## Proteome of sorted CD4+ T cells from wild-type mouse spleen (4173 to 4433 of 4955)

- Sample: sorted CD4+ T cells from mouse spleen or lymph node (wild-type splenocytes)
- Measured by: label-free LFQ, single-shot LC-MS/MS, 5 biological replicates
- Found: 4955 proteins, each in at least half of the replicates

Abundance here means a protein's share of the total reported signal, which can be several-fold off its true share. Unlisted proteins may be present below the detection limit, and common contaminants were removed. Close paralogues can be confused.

symbol	accession	protein	abundance (ppm)	detected_in
Mrpl4	Q9DCU6	Large ribosomal subunit protein uL4m	4	5/5
Nsmce2	Q91VT1	E3 SUMO-protein ligase NSE2	3.9	5/5
Armh3	Q6PD19	Armadillo-like helical domain-containing protein 3	3.9	4/5
Tfdp1	Q08639	Transcription factor Dp-1	3.9	5/5
Ctc1	Q5SUQ9	CST complex subunit CTC1	3.9	3/5
Mbd1	Q9Z2E2	Methyl-CpG-binding domain protein 1	3.9	5/5
Dph2	Q9CR25	2-(3-amino-3-carboxypropyl)histidine synthase subunit 2	3.9	4/5
Naa30	Q8CES0	N-alpha-acetyltransferase 30	3.9	5/5
Cenpc	P49452	Centromere protein C	3.9	5/5
Senp8	Q9D2Z4	Sentrin-specific protease 8	3.9	4/5
Ecsit	Q9QZH6	Evolutionarily conserved signaling intermediate in Toll pathway, mitochondrial	3.9	4/5
Fam91a1	Q3UVG3	Protein FAM91A1	3.9	5/5
Ccdc51	Q3URS9	Mitochondrial potassium channel	3.9	5/5
Mrpl22	Q8BU88	Large ribosomal subunit protein uL22m	3.9	4/5
Prune1	Q8BIW1	Exopolyphosphatase PRUNE1	3.9	5/5
Kctd10	Q922M3	BTB/POZ domain-containing adapter for CUL3-mediated RhoA degradation protein 3	3.9	5/5
Cep170	Q6A065	Centrosomal protein of 170 kDa	3.9	4/5
Ankmy2	Q3TPE9	Ankyrin repeat and MYND domain-containing protein 2	3.9	4/5
Mrpl47	Q8K2Y7	Large ribosomal subunit protein uL29m	3.9	4/5
Gys1	Q9Z1E4	Glycogen [starch] synthase, muscle	3.9	4/5
Dnttip1	Q99LB0	Deoxynucleotidyltransferase terminal-interacting protein 1	3.9	5/5
Hira	Q61666	Protein HIRA	3.9	4/5
Znrf2	Q71FD5	E3 ubiquitin-protein ligase ZNRF2	3.9	5/5
Atg4b	Q8BGE6	Cysteine protease ATG4B	3.8	4/5
Zmynd11	Q8R5C8	Zinc finger MYND domain-containing protein 11	3.8	5/5
Wrap53	Q8VC51	Telomerase Cajal body protein 1	3.8	5/5
Rpp25l	Q99JH1	Ribonuclease P protein subunit p25-like protein	3.8	4/5
Mlycd	Q99J39	Malonyl-CoA decarboxylase, mitochondrial	3.8	4/5
Mef2d	Q63943	Myocyte-specific enhancer factor 2D	3.8	4/5
Vps53	Q8CCB4	Vacuolar protein sorting-associated protein 53 homolog	3.8	5/5
Them6	Q80ZW2	Protein THEM6	3.8	5/5
Gstt3	G3UX05	glutathione transferase	3.8	3/5
Tomm20	Q9DCC8	Mitochondrial import receptor subunit TOM20 homolog	3.8	4/5
Gcc2	Q8CHG3	GRIP and coiled-coil domain-containing protein 2	3.8	4/5
Ccdc6	D3YZP9	Coiled-coil domain-containing protein 6	3.8	5/5
Anapc7	Q9WVM3	Anaphase-promoting complex subunit 7	3.8	3/5
Ccnh	Q61458	Cyclin-H	3.8	3/5
Tmlhe	Q91ZE0	Trimethyllysine dioxygenase, mitochondrial	3.8	3/5
Ptpn22	P29352	Tyrosine-protein phosphatase non-receptor type 22	3.8	4/5
Nxn	P97346	Nucleoredoxin	3.8	4/5
Mboat7	Q8CHK3	Membrane-bound acylglycerophosphatidylinositol O-acyltransferase MBOAT7	3.8	5/5
Hgh1	Q8C3I8	Protein HGH1 homolog	3.8	4/5
Cenpa	O35216	Histone H3-like centromeric protein A	3.8	5/5
Ube3c	Q80U95	Ubiquitin-protein ligase E3C	3.7	3/5
Dhx58	Q99J87	ATP-dependent RNA helicase DHX58	3.7	4/5
Mis18a	Q9CZJ6	Protein Mis18-alpha	3.7	4/5
Tab1	Q8CF89	TGF-beta-activated kinase 1 and MAP3K7-binding protein 1	3.7	5/5
Cd37	Q61470	Leukocyte antigen CD37	3.7	5/5
Ercc6l	Q8BHK9	DNA excision repair protein ERCC-6-like	3.7	3/5
Bod1	Q5SQY2	Biorientation of chromosomes in cell division protein 1	3.7	5/5
Shfl	Q8CAK3	Shiftless antiviral inhibitor of ribosomal frameshifting protein homolog	3.7	5/5
Epc1	Q8C9X6	Enhancer of polycomb homolog 1	3.7	5/5
Snx20	Q9D2Y5	Sorting nexin-20	3.7	4/5
Nsd3	Q6P2L6	Histone-lysine N-methyltransferase NSD3	3.7	5/5
Prmt9	Q3U3W5	Protein arginine N-methyltransferase 9	3.7	4/5
Mmp9	P41245	Matrix metalloproteinase-9	3.7	3/5
Zfand2b	Q91X58	AN1-type zinc finger protein 2B	3.7	5/5
Bag4	Q8CI61	BAG family molecular chaperone regulator 4	3.7	4/5
Rfxank	Q9Z205	DNA-binding protein RFXANK	3.7	4/5
Smpd4	Q6ZPR5	Sphingomyelin phosphodiesterase 4	3.7	5/5
Aamdc	Q8R0P4	Mth938 domain-containing protein	3.7	3/5
E2f4	Q8R0K9	Transcription factor E2F4	3.7	5/5
Znf787	Q8BIF9	Zinc finger protein 787	3.7	5/5
Dxo	O70348	Decapping and exoribonuclease protein	3.7	5/5
Dennd4c	A6H8H2	DENN domain-containing protein 4C	3.7	3/5
Pgam2	O70250	Phosphoglycerate mutase 2	3.7	3/5
Stard5	Q9EPQ7	StAR-related lipid transfer protein 5	3.6	5/5
Lrrc20	Q8CI70	Leucine-rich repeat-containing protein 20	3.6	3/5
Trim35	Q8C006	E3 ubiquitin-protein ligase TRIM35	3.6	4/5
Tesc	Q9JKL5	Calcineurin B homologous protein 3	3.6	4/5
Tmem30a	Q8VEK0	Cell cycle control protein 50A	3.6	5/5
Zcchc17	Q9ESX4	Zinc finger CCHC domain-containing protein 17	3.6	5/5
Emc10	Q3TAS6	ER membrane protein complex subunit 10	3.6	5/5
Snap23	O09044	Synaptosomal-associated protein 23	3.6	3/5
Golph3l	Q8R088	Golgi phosphoprotein 3-like	3.6	4/5
Ift25	Q9D6H2	Intraflagellar transport protein 25 homolog	3.6	5/5
Hspa13	Q8BM72	Heat shock 70 kDa protein 13	3.6	5/5
Ing1	Q9QXV3	Inhibitor of growth protein 1	3.6	5/5
Ccdc86	Q9JJ89	Coiled-coil domain-containing protein 86	3.6	4/5
Fam118b	Q8C569	Protein FAM118B	3.6	5/5
Rnaseh1	O70338	Ribonuclease H1	3.6	4/5
Slc7a5	Q9Z127	Large neutral amino acids transporter small subunit 1	3.6	4/5
Caap1	Q8VDY9	Caspase activity and apoptosis inhibitor 1	3.6	4/5
Trmu	Q9DAT5	Mitochondrial tRNA-specific 2-thiouridylase 1	3.5	5/5
Sirt5	Q8K2C6	NAD-dependent protein deacylase sirtuin-5, mitochondrial	3.5	3/5
Actr8	Q8R2S9	Actin-related protein 8	3.5	4/5
Nin	Q61043	Ninein	3.5	5/5
Jund	P15066	Transcription factor JunD	3.5	5/5
Ttc27	Q8CD92	Tetratricopeptide repeat protein 27	3.5	5/5
Idnk	Q8R0J8	Probable gluconokinase	3.5	4/5
Cenpe	Q6RT24	Centromere-associated protein E	3.5	3/5
Trappc2	Q9CQP2	Trafficking protein particle complex subunit 2	3.5	5/5
Tmed4	Q8R1V4	Transmembrane emp24 domain-containing protein 4	3.5	3/5
Mia3	Q8BI84	Transport and Golgi organization protein 1 homolog	3.5	5/5
Rbm34	Q8C5L7	RNA-binding protein 34	3.5	5/5
Rmc1	Q8VC42	Regulator of MON1-CCZ1 complex	3.4	4/5
Atf1/Crem	P81269	Cyclic AMP-dependent transcription factor ATF-1	3.4	4/5
Ripk2	P58801	Receptor-interacting serine/threonine-protein kinase 2	3.4	4/5
Lax1	Q8BHB3	Lymphocyte transmembrane adapter 1	3.4	4/5
Sirt1	Q923E4	NAD-dependent protein deacetylase sirtuin-1	3.4	4/5
Haus2	Q9CQS9	HAUS augmin-like complex subunit 2	3.4	4/5
Polr1e	Q8K202	DNA-directed RNA polymerase I subunit RPA49	3.4	5/5
Msto1	Q2YDW2	Protein misato homolog 1	3.4	3/5
Macroh2a2	Q8CCK0	Core histone macro-H2A.2	3.4	3/5
Ugdh	O70475	UDP-glucose 6-dehydrogenase	3.4	5/5
Dnajc19	Q9CQV7	Mitochondrial import inner membrane translocase subunit TIM14	3.4	5/5
Asf1a	Q9CQE6	Histone chaperone ASF1A	3.4	3/5
Ltv1	Q6NSQ7	Protein LTV1 homolog	3.4	5/5
Rex1bd	Q9CYZ6	Required for excision 1-B domain-containing protein	3.4	4/5
Pcm1	Q9R0L6	Pericentriolar material 1 protein	3.4	4/5
Rad1	Q9QWZ1	Cell cycle checkpoint protein RAD1	3.4	5/5
Alox5	P48999	Polyunsaturated fatty acid 5-lipoxygenase	3.4	3/5
Kansl2	Q8BQR4	KAT8 regulatory NSL complex subunit 2	3.4	4/5
Upf3b	Q3ULL6	UPF3 regulator of nonsense transcripts homolog B (yeast)	3.4	5/5
P01638	P01638	Ig kappa chain V-V region L6	3.4	3/5
Setd2	E9Q5F9	Histone-lysine N-methyltransferase SETD2	3.3	4/5
Rab9a	Q9R0M6	Ras-related protein Rab-9A	3.3	3/5
Efr3a	Q8BG67	Protein EFR3 homolog A	3.3	4/5
Pcnt	P48725	Pericentrin	3.3	5/5
Smad2	Q62432	Mothers against decapentaplegic homolog 2	3.3	5/5
Rint1	Q8BZ36	RAD50-interacting protein 1	3.3	4/5
Ess2	O70279	Splicing factor ESS-2 homolog	3.3	5/5
Fam98c	E9PYD1	Family with sequence similarity 98, member C	3.3	3/5
Srd5a3	Q9WUP4	Polyprenal reductase	3.3	5/5
Mrpl48	Q8JZS9	Large ribosomal subunit protein mL48	3.3	4/5
Vwf	Q8CIZ8	von Willebrand factor	3.3	4/5
Spout1	Q3UHX9	28S rRNA (uridine-N(3))-methyltransferase	3.3	5/5
Polr3b	P59470	DNA-directed RNA polymerase III subunit RPC2	3.3	4/5
Traf3ip2	Q8N7N6	E3 ubiquitin ligase TRAF3IP2	3.3	4/5
Stt3b	Q3TDQ1	Dolichyl-diphosphooligosaccharide--protein glycosyltransferase subunit STT3B	3.3	4/5
Chmp7	Q8R1T1	Charged multivesicular body protein 7	3.3	4/5
Septin8	Q8CHH9	Septin-8	3.3	3/5
Epm2aip1	Q8VEH5	EPM2A-interacting protein 1	3.3	5/5
Trim5	E9PV98	Tripartite motif-containing 5	3.3	4/5
Syne3	Q4FZC9	Nesprin-3	3.3	4/5
Gnl3l	Q6PGG6	Guanine nucleotide-binding protein-like 3-like protein	3.3	5/5
Kmt2b	O08550	Histone-lysine N-methyltransferase 2B	3.3	3/5
Clpb	Q60649	Mitochondrial disaggregase	3.3	4/5
Snip1	Q8BIZ6	Smad nuclear-interacting protein 1	3.3	3/5
Ythdf1	P59326	YTH domain-containing family protein 1	3.2	5/5
Cog1	Q9Z160	Conserved oligomeric Golgi complex subunit 1	3.2	4/5
H2-M3	Q31093	Histocompatibility 2, M region locus 3	3.2	3/5
Coa3	Q9D2R6	Cytochrome c oxidase assembly factor 3 homolog, mitochondrial	3.2	4/5
Ddx19b	Q8R3C7	RNA helicase	3.2	4/5
Tmem263	Q9DAM7	Transmembrane protein 263	3.2	3/5
Trim30a	P15533	Tripartite motif-containing protein 30A	3.2	3/5
Col6a3	E9PWQ3	Collagen alpha-3(VI) chain	3.2	4/5
Rpl37	Q9D823	Large ribosomal subunit protein eL37	3.2	5/5
Apobr	Q8VBT6	Apolipoprotein B receptor	3.2	3/5
Mrpl33	Q9CQP0	Large ribosomal subunit protein bL33m	3.2	5/5
Kifbp	Q6ZPU9	KIF-binding protein	3.2	4/5
Ccdc93	Q7TQK5	Coiled-coil domain-containing protein 93	3.2	5/5
Alkbh3	Q8K1E6	Alpha-ketoglutarate-dependent dioxygenase alkB homolog 3	3.2	5/5
Med27	Q9DB40	Mediator of RNA polymerase II transcription subunit 27	3.2	4/5
Mnt	O08789	Max-binding protein MNT	3.2	5/5
Kat6a	Q8BZ21	Histone acetyltransferase KAT6A	3.2	5/5
Nemf	Q8CCP0	Ribosome quality control complex subunit NEMF	3.1	5/5
Dph1	Q5NCQ5	2-(3-amino-3-carboxypropyl)histidine synthase subunit 1	3.1	5/5
Znf330	Q922H9	Zinc finger protein 330	3.1	5/5
Sec24a	Q3U2P1	Protein transport protein Sec24A	3.1	4/5
Aldh1a1	P24549	Aldehyde dehydrogenase 1A1	3.1	4/5
Pus3	Q9JI38	tRNA pseudouridine(38/39) synthase	3.1	5/5
Dis3l	Q8C0S1	DIS3-like exonuclease 1	3.1	4/5
Cog8	Q9JJA2	Conserved oligomeric Golgi complex subunit 8	3.1	5/5
Acod1	P54987	Cis-aconitate decarboxylase	3.1	4/5
Polr2f	P61219	DNA-directed RNA polymerases I, II, and III subunit RPABC2	3.1	3/5
Ksr1	Q61097	Kinase suppressor of Ras 1	3.1	3/5
Setx	A2AKX3	Probable helicase senataxin	3.1	5/5
Ddt	O35215	D-dopachrome decarboxylase	3.1	4/5
Bud13	Q8R149	BUD13 homolog	3.1	5/5
Dars2	Q8BIP0	Aspartate--tRNA ligase, mitochondrial	3.1	4/5
Bcor	Q8CGN4	BCL-6 corepressor	3.1	3/5
Prdm2	A2A7B5	PR domain zinc finger protein 2	3.1	4/5
Aim2	Q91VJ1	Interferon-inducible protein AIM2	3.1	3/5
Polr3a	B2RXC6	DNA-directed RNA polymerase	3	4/5
Borcs5	Q9D920	BLOC-1-related complex subunit 5	3	3/5
Rap2b	P61226	Ras-related protein Rap-2b	3	3/5
Orc3	Q9JK30	Origin recognition complex subunit 3	3	3/5
Commd5	Q8R395	COMM domain-containing protein 5	3	5/5
Sp4	Q62445	Transcription factor Sp4	3	5/5
Ctse	P70269	Cathepsin E	3	4/5
Tubb1	A2AQ07	Tubulin beta-1 chain	3	5/5
Pla2g4a	P47713	Cytosolic phospholipase A2	3	3/5
Cytip	Q91VY6	Cytohesin-interacting protein	3	5/5
Card19	Q9D1I2	Caspase recruitment domain-containing protein 19	3	3/5
Ddb2	Q99J79	DNA damage-binding protein 2	3	4/5
Ydjc	Q14BV6	Carbohydrate deacetylase	3	3/5
Brap	Q99MP8	BRCA1-associated protein	3	5/5
Bloc1s1	O55102	Biogenesis of lysosome-related organelles complex 1 subunit 1	3	3/5
Gatm	Q9D964	Glycine amidinotransferase, mitochondrial	3	4/5
Rabggtb	P53612	Geranylgeranyl transferase type-2 subunit beta	3	3/5
Sdhaf2	Q8C6I2	Succinate dehydrogenase assembly factor 2, mitochondrial	3	3/5
Serpinb9b	Q9DAV6	R86	3	4/5
Tarbp2	P97473	RISC-loading complex subunit TARBP2	3	5/5
Mettl21A	Q9CQL0	Protein N-lysine methyltransferase METTL21A	3	4/5
Pde6d	O55057	Retinal rod rhodopsin-sensitive cGMP 3',5'-cyclic phosphodiesterase subunit delta	3	3/5
Znf800	Q0VEE6	Zinc finger protein 800	2.9	4/5
Adam10	O35598	Disintegrin and metalloproteinase domain-containing protein 10	2.9	3/5
Itga6	Q61739	Integrin alpha-6	2.9	3/5
Kmt5c	Q6Q783	Histone-lysine N-methyltransferase KMT5C	2.9	4/5
Acad10	Q8K370	Acyl-CoA dehydrogenase family member 10	2.9	4/5
Slfn2	Q9Z0I6	Schlafen family member 2	2.9	3/5
Hirip3	Q8BLH7	HIRA-interacting protein 3	2.9	4/5
Dennd1b	Q3U1T9	DENN domain-containing protein 1B	2.9	5/5
Zscan21	Q07231	Zinc finger and SCAN domain-containing protein 21	2.9	3/5
Adat2	Q6P6J0	tRNA-specific adenosine deaminase 2	2.9	3/5
Ahsg	P29699	Alpha-2-HS-glycoprotein	2.9	5/5
Pom121	Q8K3Z9	Nuclear envelope pore membrane protein POM 121	2.9	5/5
Rcbtb1	Q6NXM2	RCC1 and BTB domain-containing protein 1	2.9	4/5
Egln1	Q91YE3	Egl nine homolog 1	2.9	5/5
Jmjd1c	Q69ZK6	Probable JmjC domain-containing histone demethylation protein 2C	2.9	3/5
Mrpl23	O35972	Large ribosomal subunit protein uL23m	2.9	4/5
Ube2s	Q921J4	Ubiquitin-conjugating enzyme E2 S	2.9	3/5
Tmf1	B9EKI3	TATA element modulatory factor	2.9	4/5
Txlng	Q8BHN1	Gamma-taxilin	2.9	3/5
Ascc2	Q91WR3	Activating signal cointegrator 1 complex subunit 2	2.9	4/5
Otulinl	Q3TVP5	Inactive ubiquitin thioesterase OTULINL	2.9	4/5
Helz	Q6DFV5	Probable helicase with zinc finger domain	2.9	5/5
Wdr83	Q9DAJ4	WD repeat domain-containing protein 83	2.9	3/5
Thg1l	Q9CY52	Probable tRNA(His) guanylyltransferase	2.8	3/5
Znf131	Q8K3J5	Zinc finger protein 131	2.8	5/5
Ccl6	P27784	C-C motif chemokine 6	2.8	3/5
Slamf6	Q9ET39	SLAM family member 6	2.8	4/5
Gcfc2	Q8BKT3	Intron Large complex component GCFC2	2.8	5/5
Vamp4	O70480	Vesicle-associated membrane protein 4	2.8	4/5
Mpdu1	Q9R0Q9	Mannose-P-dolichol utilization defect 1 protein	2.8	3/5
Atpaf2	Q91YY4	ATP synthase mitochondrial F1 complex assembly factor 2	2.8	4/5
Q9D7E4	Q9D7E4	UPF0449 protein C19orf25 homolog	2.8	5/5
Zmym3	Q9JLM4	Zinc finger MYM-type protein 3	2.8	4/5
Ciao2a	Q9DCL2	Cytosolic iron-sulfur assembly component 2A	2.8	4/5
Arl2bp	Q9D385	ADP-ribosylation factor-like protein 2-binding protein	2.8	3/5
Cnot7	Q60809	CCR4-NOT transcription complex subunit 7	2.8	3/5
Rcbtb2	Q99LJ7	RCC1 and BTB domain-containing protein 2	2.8	4/5
Med30	Q9CQI9	Mediator of RNA polymerase II transcription subunit 30	2.8	3/5
Akap11	E9Q777	A kinase anchor protein 11	2.8	5/5
Zmym2	Q9CU65	Zinc finger MYM-type protein 2	2.8	3/5
Uvrag	Q8K245	UV radiation resistance-associated protein	2.7	4/5
Zfp91	Q62511	E3 ubiquitin-protein ligase ZFP91	2.7	4/5
Zbtb1	Q91VL9	Zinc finger and BTB domain-containing protein 1	2.7	4/5
Cdk7	Q03147	Cyclin-dependent kinase 7	2.7	3/5
Pus7l	Q8CE46	Pseudouridylate synthase PUS7L	2.7	5/5
Wiz	O88286	Protein Wiz	2.7	3/5
Golga4	Q91VW5	Golgin subfamily A member 4	2.7	3/5
Asb3	Q9WV72	Ankyrin repeat and SOCS box protein 3	2.7	4/5
Dok3	Q9QZK7	Docking protein 3	2.7	3/5
P2rx7	Q9Z1M0	P2X purinoceptor 7	2.7	4/5
Ahsp	Q9CY02	Alpha-hemoglobin-stabilizing protein	2.7	4/5
Tmem201	A2A8U2	Transmembrane protein 201	2.7	3/5
Taf2	Q8C176	Transcription initiation factor TFIID subunit 2	2.7	4/5
Gpatch1	Q9DBM1	G patch domain-containing protein 1	2.7	4/5
Fcho2	Q3UQN2	F-BAR domain only protein 2	2.7	3/5
Znhit6	Q3UFB2	Box C/D snoRNA protein 1	2.7	5/5
Tha1	Q6XPS7	L-threonine aldolase	2.7	3/5
Yrdc	Q3U5F4	Threonylcarbamoyl-AMP synthase	2.7	3/5
Ncapg	E9PWG6	Non-SMC condensin I complex, subunit G	2.6	4/5
Tbc1d10b	Q8BHL3	TBC1 domain family member 10B	2.6	5/5
Sccpdh	Q8R127	Saccharopine dehydrogenase-like oxidoreductase	2.6	3/5
Kif20a	P97329	Kinesin-like protein KIF20A	2.6	3/5
Cbll1	Q9JIY2	E3 ubiquitin-protein ligase Hakai	2.6	3/5
Tmco4	Q91WU4	Transmembrane and coiled-coil domain-containing protein 4	2.6	4/5
3110009E18Rik	Q9CRW3	UPF0538 protein C2orf76 homolog	2.6	5/5